## Q53G35 (Phosphoglycerate mutase) in Homo sapiens

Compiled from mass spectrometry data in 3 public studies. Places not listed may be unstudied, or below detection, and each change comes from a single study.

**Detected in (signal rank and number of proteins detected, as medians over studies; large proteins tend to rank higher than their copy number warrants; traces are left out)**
• hTERT-BJ-5ta fibroblasts [rank 67 of 2300 (1 study)]
• mitral valve [rank 520 of 780 (1 study)]

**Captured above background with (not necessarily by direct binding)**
• TLR7 probe vs IgG control [streptavidin pull-downs of cell-surface proximity-labelled human MEL562 melanoma cells]: 13-fold (n=3)